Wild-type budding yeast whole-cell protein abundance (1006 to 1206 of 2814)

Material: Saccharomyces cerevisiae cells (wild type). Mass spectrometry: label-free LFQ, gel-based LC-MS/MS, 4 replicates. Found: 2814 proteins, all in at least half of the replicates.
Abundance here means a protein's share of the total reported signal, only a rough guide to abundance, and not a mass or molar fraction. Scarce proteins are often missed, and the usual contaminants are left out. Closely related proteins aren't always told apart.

1006. PRE4 (Proteasome subunit beta type-7) | 70 ppm
1007. RAS2 (Ras-like protein 2) | 70 ppm
1008. NOP12 (Nucleolar protein 12) | 70 ppm
1009. SKP1 (Suppressor of kinetochore protein 1) | 70 ppm
1010. PRI1 (DNA primase small subunit) | 70 ppm
1011. SBH1 (Protein transport protein SBH1) | 69 ppm
1012. YBR137W (UPF0303 protein YBR137W) | 69 ppm
1013. YER134C (Putative magnesium-dependent phosphatase YER134C) | 69 ppm
1014. RSP5 (E3 ubiquitin-protein ligase RSP5) | 69 ppm
1015. RBK1 (Ribokinase) | 69 ppm
1016. GDH2 (NAD-specific glutamate dehydrogenase) | 69 ppm
1017. PHO91 (Low-affinity phosphate transporter PHO91) | 69 ppm
1018. ALB1 (Ribosome biogenesis protein ALB1) | 69 ppm
1019. GTT1 (Glutathione S-transferase 1) | 69 ppm
1020. YMR178W (Uncharacterized protein YMR178W) | 69 ppm
1021. ENP1 (Essential nuclear protein 1) | 68 ppm
1022. BUD20 (Bud site selection protein 20) | 68 ppm
1023. CHS5 (Chitin biosynthesis protein CHS5) | 68 ppm
1024. MET10 (Sulfite reductase [NADPH] flavoprotein component) | 68 ppm
1025. MET18 (DNA repair/transcription protein MET18/MMS19) | 68 ppm
1026. SKI2 (Antiviral helicase SKI2) | 68 ppm
1027. BCH1 (Protein BCH1) | 67 ppm
1028. IPI3 (Pre-rRNA-processing protein IPI3) | 67 ppm
1029. SQT1 (Ribosome assembly protein SQT1) | 67 ppm
1030. CHS3 (Chitin synthase 3) | 67 ppm
1031. RRP1 (Ribosomal RNA-processing protein 1) | 67 ppm
1032. MGM101 (Mitochondrial genome maintenance protein MGM101) | 67 ppm
1033. GNP1 (High-affinity glutamine permease) | 67 ppm
1034. PIC2 (Mitochondrial phosphate carrier protein 2) | 66 ppm
1035. YHR112C (Uncharacterized trans-sulfuration enzyme YHR112C) | 66 ppm
1036. MDM38 (Mitochondrial distribution and morphology protein 38) | 65 ppm
1037. RAP1 (DNA-binding protein RAP1) | 65 ppm
1038. ROT2 (Glucosidase 2 subunit alpha) | 65 ppm
1039. ENT3 (Epsin-3) | 65 ppm
1040. TFS1 (Carboxypeptidase Y inhibitor) | 65 ppm
1041. SEC16 (COPII coat assembly protein SEC16) | 65 ppm
1042. UTP13 (U3 small nucleolar RNA-associated protein 13) | 65 ppm
1043. LTP1 (Low molecular weight phosphotyrosine protein phosphatase) | 65 ppm
1044. YGP1 (Protein YGP1) | 65 ppm
1045. MRPL8 (Large ribosomal subunit protein bL17m) | 65 ppm
1046. STH1 (Nuclear protein STH1/NPS1) | 65 ppm
1047. CYM1 (Presequence protease, mitochondrial) | 65 ppm
1048. NUP1 (Nucleoporin NUP1) | 64 ppm
1049. RPC82 (DNA-directed RNA polymerase III subunit RPC3) | 64 ppm
1050. MAS2 (Mitochondrial-processing peptidase subunit alpha) | 64 ppm
1051. KAP104 (Importin subunit beta-2) | 64 ppm
1052. CDC10 (Cell division control protein 10) | 64 ppm
1053. CDC73 (Cell division control protein 73) | 64 ppm
1054. DPL1 (Sphingosine-1-phosphate lyase) | 64 ppm
1055. SOL2 (6-phosphogluconolactonase-like protein 2) | 64 ppm
1056. SCW4 (Probable family 17 glucosidase SCW4) | 64 ppm
1057. TMA22 (Translation machinery-associated protein 22) | 64 ppm
1058. SWP1 (Dolichyl-diphosphooligosaccharide--protein glycosyltransferase subunit SWP1) | 64 ppm
1059. CDC28 (Cyclin-dependent kinase 1) | 64 ppm
1060. RSR1 (Ras-related protein RSR1) | 63 ppm
1061. MEX67 (mRNA export factor MEX67) | 63 ppm
1062. SEC17 (Alpha-soluble NSF attachment protein) | 63 ppm
1063. BNA5 (Kynureninase) | 63 ppm
1064. SLA2 (Protein SLA2) | 63 ppm
1065. CPA1 (Carbamoyl phosphate synthase arginine-specific small chain) | 62 ppm
1066. LSM4 (LSM complex subunit LSM4) | 62 ppm
1067. EFM1 (Protein-lysine N-methyltransferase EFM1) | 62 ppm
1068. NOP16 (Nucleolar protein 16) | 62 ppm
1069. MRPL22 (Large ribosomal subunit protein uL22m) | 62 ppm
1070. SIN3 (Transcriptional regulatory protein SIN3) | 62 ppm
1071. IFA38 (Very-long-chain 3-oxoacyl-CoA reductase) | 62 ppm
1072. YPR063C (Uncharacterized protein YPR063C) | 62 ppm
1073. SEC66 (Translocation protein SEC66) | 62 ppm
1074. NMA111 (Pro-apoptotic serine protease NMA111) | 61 ppm
1075. MPD2 (Protein disulfide isomerase MPD2) | 61 ppm
1076. SPB1 (27S pre-rRNA (guanosine(2922)-2'-O)-methyltransferase) | 61 ppm
1077. PAF1 (RNA polymerase II-associated protein 1) | 61 ppm
1078. OST1 (Dolichyl-diphosphooligosaccharide--protein glycosyltransferase subunit 1) | 61 ppm
1079. NIC96 (Nucleoporin NIC96) | 61 ppm
1080. NAT5 (N-alpha-acetyltransferase NAT5) | 61 ppm
1081. DBP10 (ATP-dependent RNA helicase DBP10) | 61 ppm
1082. BLM10 (Proteasome activator BLM10) | 61 ppm
1083. SRP72 (Signal recognition particle subunit SRP72) | 61 ppm
1084. ABF1 (ARS-binding factor 1) | 61 ppm
1085. ECM16 (Probable ATP-dependent RNA helicase DHR1) | 60 ppm
1086. GEA2 (ARF guanine-nucleotide exchange factor 2) | 60 ppm
1087. BRE5 (UBP3-associated protein BRE5) | 60 ppm
1088. DID2 (Vacuolar protein-sorting-associated protein 46) | 60 ppm
1089. CIR2 (Probable electron transfer flavoprotein-ubiquinone oxidoreductase, mitochondrial) | 60 ppm
1090. CMK1 (Calcium/calmodulin-dependent protein kinase I) | 60 ppm
1091. YLR419W (Putative ATP-dependent RNA helicase YLR419W) | 60 ppm
1092. UTP8 (U3 small nucleolar RNA-associated protein 8) | 59 ppm
1093. LSB3 (LAS seventeen-binding protein 3) | 59 ppm
1094. RRP6 (Exosome complex exonuclease RRP6) | 59 ppm
1095. GET2 (Golgi to ER traffic protein 2) | 59 ppm
1096. TIF4632 (Eukaryotic initiation factor 4F subunit p130) | 59 ppm
1097. AFG2 (ATPase family gene 2 protein) | 59 ppm
1098. SNF4 (5'-AMP-activated protein kinase subunit gamma) | 58 ppm
1099. RRP7 (Ribosomal RNA-processing protein 7) | 58 ppm
1100. SNC2 (Synaptobrevin homolog 2) | 58 ppm
1101. KTR4 (Probable mannosyltransferase KTR4) | 58 ppm
1102. RCK2 (Serine/threonine-protein kinase RCK2) | 58 ppm
1103. RRP43 (Exosome complex component RRP43) | 58 ppm
1104. VMA3 (V-type proton ATPase subunit c) | 58 ppm
1105. UBP15 (Ubiquitin carboxyl-terminal hydrolase 15) | 58 ppm
1106. YBR056W (Uncharacterized glycosyl hydrolase YBR056W) | 58 ppm
1107. NCE102 (Non-classical export protein 2) | 58 ppm
1108. FMP52 (Protein FMP52, mitochondrial) | 58 ppm
1109. CBC2 (Nuclear cap-binding protein subunit 2) | 58 ppm
1110. TUB3 (Tubulin alpha-3 chain) | 57 ppm
1111. YFR006W (Uncharacterized peptidase YFR006W) | 57 ppm
1112. ARG4 (Argininosuccinate lyase) | 57 ppm
1113. ATG27 (Autophagy-related protein 27) | 57 ppm
1114. NOP53 (Ribosome biogenesis protein NOP53) | 57 ppm
1115. RLP24 (Ribosome biogenesis protein RLP24) | 57 ppm
1116. BDF1 (Bromodomain-containing factor 1) | 57 ppm
1117. YMR074C (Uncharacterized protein YMR074C) | 57 ppm
1118. AIM6 (Altered inheritance of mitochondria protein 6) | 57 ppm
1119. HFD1 (Fatty aldehyde dehydrogenase HFD1) | 57 ppm
1120. NUP192 (Nucleoporin NUP192) | 57 ppm
1121. RPN13 (26S proteasome regulatory subunit RPN13) | 57 ppm, found in 3 of 4
1122. TRM7 (tRNA (cytidine(32)/guanosine(34)-2'-O)-methyltransferase) | 57 ppm
1123. OCH1 (Initiation-specific alpha-1,6-mannosyltransferase) | 57 ppm
1124. LCB1 (Serine palmitoyltransferase 1) | 57 ppm
1125. RDL1 (Thiosulfate:glutathione sulfurtransferase) | 56 ppm
1126. DUS3 (tRNA-dihydrouridine(47) synthase [NAD(P)(+)]) | 56 ppm
1127. RMT2 (Protein arginine N-methyltransferase 2) | 56 ppm
1128. ERG25 (C-4 methylsterol oxidase ERG25) | 56 ppm
1129. YLR257W (Uncharacterized protein YLR257W) | 56 ppm
1130. HEM14 (Protoporphyrinogen oxidase) | 56 ppm
1131. YKR018C (IML2-like protein YKR018C) | 56 ppm
1132. POM152 (Nucleoporin POM152) | 56 ppm
1133. YIM1 (Protein YIM1) | 55 ppm
1134. IXR1 (Intrastrand cross-link recognition protein) | 55 ppm
1135. COY1 (Protein CASP) | 55 ppm
1136. HOG1 (Mitogen-activated protein kinase HOG1) | 55 ppm
1137. RSA4 (Ribosome assembly protein 4) | 55 ppm
1138. SHS1 (Seventh homolog of septin 1) | 54 ppm
1139. NOB1 (20S-pre-rRNA D-site endonuclease NOB1) | 54 ppm
1140. REP1 (Partitioning protein REP1) | 54 ppm
1141. EHD3 (Small ribosomal subunit protein mS47) | 54 ppm
1142. NOT3 (General negative regulator of transcription subunit 3) | 54 ppm
1143. TYW1 (S-adenosyl-L-methionine-dependent tRNA 4-demethylwyosine synthase) | 54 ppm
1144. TRM732 (tRNA (32-2'-O)-methyltransferase regulator TRM732) | 54 ppm
1145. NOP14 (Nucleolar complex protein 14) | 54 ppm
1146. SBH2 (Protein transport protein SBH2) | 54 ppm
1147. YGL039W (Putative uncharacterized oxidoreductase YGL039W) | 54 ppm
1148. MET14 (Adenylyl-sulfate kinase) | 53 ppm
1149. CCR4 (CCR4-Not complex 3'-5'-exoribonuclease subunit Ccr4) | 53 ppm
1150. LOC1 (60S ribosomal subunit assembly/export protein LOC1) | 53 ppm
1151. SPA2 (Protein SPA2) | 53 ppm
1152. NSE3 (Non-structural maintenance of chromosome element 3) | 53 ppm
1153. MRS6 (Rab proteins geranylgeranyltransferase component A) | 53 ppm
1154. PUP1 (Proteasome subunit beta type-2) | 53 ppm
1155. MAK5 (ATP-dependent RNA helicase MAK5) | 53 ppm
1156. CCA1 (CCA tRNA nucleotidyltransferase, mitochondrial) | 53 ppm
1157. KTI12 (Protein KTI12) | 53 ppm
1158. TAE1 (Alpha N-terminal protein methyltransferase 1) | 53 ppm
1159. GCD7 (Translation initiation factor eIF2B subunit beta) | 53 ppm
1160. KEX1 (Pheromone-processing carboxypeptidase KEX1) | 52 ppm
1161. TFA2 (Transcription initiation factor IIE subunit beta) | 52 ppm
1162. NPA3 (GPN-loop GTPase 1) | 52 ppm
1163. AIM7 (Protein AIM7) | 52 ppm
1164. YBL028C (UPF0642 protein YBL028C) | 52 ppm
1165. CYB5 (Cytochrome b5) | 52 ppm
1166. RAD23 (UV excision repair protein RAD23) | 52 ppm
1167. VPS74 (Vacuolar protein sorting-associated protein 74) | 52 ppm
1168. ERV25 (Endoplasmic reticulum vesicle protein 25) | 52 ppm, found in 3 of 4
1169. TMA7 (Translation machinery-associated protein 7) | 52 ppm
1170. RFC4 (Replication factor C subunit 4) | 52 ppm
1171. NUP188 (Nucleoporin NUP188) | 52 ppm
1172. NUP116 (Nucleoporin NUP116/NSP116) | 52 ppm
1173. NDI1 (Rotenone-insensitive NADH-ubiquinone oxidoreductase, mitochondrial) | 52 ppm
1174. DIP2 (U3 small nucleolar RNA-associated protein 12) | 52 ppm
1175. RIA1 (Ribosome assembly protein 1) | 52 ppm
1176. GIM3 (Prefoldin subunit 4) | 52 ppm
1177. ISN1 (IMP-specific 5'-nucleotidase 1) | 52 ppm
1178. RQT4 (RQC trigger complex subunit RQT4) | 52 ppm
1179. YKL100C (Probable intramembrane protease YKL100C) | 52 ppm
1180. REP2 (Partitioning protein REP2) | 51 ppm
1181. RRB1 (Ribosome assembly protein RRB1) | 51 ppm
1182. RSC58 (Chromatin structure-remodeling complex protein RSC58) | 51 ppm
1183. TDA10 (Probable ATP-dependent kinase TDA10) | 51 ppm
1184. THO2 (THO complex subunit 2) | 51 ppm
1185. RSC3 (Chromatin structure-remodeling complex protein RSC3) | 51 ppm
1186. BCP1 (Protein BCP1) | 51 ppm
1187. EUG1 (Protein disulfide-isomerase EUG1) | 51 ppm
1188. PTC7 (Protein phosphatase 2C homolog 7, mitochondrial) | 51 ppm
1189. REH1 (Cytoplasmic 60S subunit biogenesis factor REH1) | 51 ppm
1190. CTS1 (Endochitinase) | 51 ppm
1191. TPK3 (cAMP-dependent protein kinase type 3) | 51 ppm
1192. CEX1 (Cytoplasmic export protein 1) | 51 ppm
1193. TOH1 (Probable circularly permuted 1,3-beta-glucanase YJL171C) | 51 ppm
1194. IAH1 (Isoamyl acetate-hydrolyzing esterase) | 51 ppm
1195. TRM11 (tRNA (guanine(10)-N(2))-methyltransferase) | 51 ppm
1196. SVL3 (Styryl dye vacuolar localization protein 3) | 50 ppm
1197. TRM2 (tRNA (uracil(54)-C(5))-methyltransferase) | 50 ppm
1198. YJR096W (Uncharacterized oxidoreductase YJR096W) | 50 ppm
1199. MRP1 (Small ribosomal subunit protein mS43) | 50 ppm
1200. ACP1 (Acyl carrier protein, mitochondrial) | 50 ppm
1201. DAP2 (Dipeptidyl aminopeptidase B) | 50 ppm
1202. FUN30 (ATP-dependent helicase FUN30) | 50 ppm
1203. RSC4 (Chromatin structure-remodeling complex subunit RSC4) | 50 ppm
1204. RRS1 (Regulator of ribosome biosynthesis) | 50 ppm
1205. CHO2 (Phosphatidylethanolamine N-methyltransferase) | 50 ppm
1206. SRP21 (Signal recognition particle subunit SRP21) | 50 ppm